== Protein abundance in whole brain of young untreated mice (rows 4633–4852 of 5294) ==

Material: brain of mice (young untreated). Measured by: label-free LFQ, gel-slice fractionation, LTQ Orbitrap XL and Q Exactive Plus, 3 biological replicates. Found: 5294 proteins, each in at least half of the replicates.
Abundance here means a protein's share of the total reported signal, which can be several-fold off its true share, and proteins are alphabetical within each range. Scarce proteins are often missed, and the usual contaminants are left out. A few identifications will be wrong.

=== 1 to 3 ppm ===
* Abhd17b
* Acad12
* Acbd5
* Adcyap1
* Agps
* Agrn
* Anapc7
* Ankib1
* Ankrd34b
* Aqr
* Atg101
* Avp
* Baalc
* Bckdhb
* Bnip3
* Ca3
* Cand2
* Caskin2
* Casp3
* Cast
* Cavin2
* Ccdc51
* Ccdc85b
* Ccm2
* Ccp110
* Cd44
* Cdc37l1
* Cdh12
* Chd3
* Cherp
* Cic
* Cldn10
* Cnot2
* Cntn6
* Coa6
* Cpne9
* Cptp
* Crh
* Csnk1e
* Cstf2t
* Cth
* Ctu2
* Cwf19l1
* Dcaf11
* Ddx20
* Ddx50
* Dhrs11
* Dhx29
* Dnajb12
* Dnajb14
* Dohh
* Dpcd
* Edil3
* Eef1akmt1
* Eif1b
* Elac1
* Elavl3
* Enpp5
* Eps8
* Etnk1
* Exd2
* Fam117b
* Fam234a
* Fbxo42
* Fcho2
* Fgfr1op2
* Gatb
* Gemin4
* Gemin7
* Glcci1
* Gnb4
* Golm2
* Gramd1a
* Gramd4
* Gstm4
* Gstt2
* H1-0
* H2-Q10
* Hecw1
* Hnrnpdl
* Homer3
* Hypk
* Ift70b/Ift70a1
* Ipo8
* Irgm1
* Isoc2b
* Jph1
* Kank4
* Kcnab1
* Kif1b
* Kif1c
* Ksr2
* Lancl3
* Lman2l
* Lrfn5
* Lrig1
* Maged2
* Man1b1
* Man2b2
* Map3k13
* Mapk8ip1
* Marcksl1
* Matn4
* Mbd3
* Mef2d
* Mmaa
* Mocs2
* Mrpl32
* Mrpl45
* Mrpl53
* Mrpl57
* Mrps12
* Mrps24
* Mrps31
* Mrtfa
* Mterf2
* Mturn
* Naa11
* Naa38
* Necap2
* Nkiras2
* Nlrx1
* Nop56
* Nop58
* Nsmf
* Nt5c1a
* Nt5e
* Nufip2
* Pank2
* Patl1
* Pcsk1
* Pdzd11
* Pex1
* Phlda3
* Phlpp1
* Plg
* Plxdc1
* Plxnb3
* Pnkd
* Polr2i
* Polr2l
* Ppp1r16a
* Ppp2r2c
* Prkab2
* Prmt3
* Prmt9
* Prorsd1
* Prrc2b
* Psme3ip1
* Ptbp1
* Q3UE31 (Uncharacterized protein KIAA0930 homolog)
* Q8VE95 (UPF0598 protein C8orf82 homolog)
* Q922M7 (Ashwin)
* Q9CWB7 (Glutaredoxin-like protein C5orf63 homolog)
* Qrich1
* Rab30
* Rae1
* Rapgef6
* Rbck1
* Rbm27
* Rgs8
* Rmnd5a
* Rnf170
* Rps6ka4
* S100a11
* Sap18
* Saraf
* Scn3b
* Sdhaf1
* Selenoh
* Serpini1
* Slc13a5
* Smad2/Smad3/Smad9
* Smarcal1
* Smarce1
* Smchd1
* Smg6
* Smg9
* Smim20
* Smyd3
* Srsf7
* Ssrp1
* Ssu72
* Strada
* Szt2
* Tab3
* Taok3
* Tax1bp3
* Tbc1d1
* Tbc1d22b
* Tdrkh
* Tfcp2
* Timm22
* Tle4
* Tmeff2
* Tmem106b
* Tmem132e
* Tmem259
* Tmem9
* Tomm7
* Top3b
* Trappc2l
* Trp53rka
* Ttc27
* Ubac2
* Ube2j1
* Ubl5
* Ubxn2b
* Ubxn7
* Ufsp2
* Uqcc3
* Urm1
* Vhl
* Wbp11
* Wdr70
* Wwc2
* Ydjc
* Yipf6
* Zfand2b
* Znf638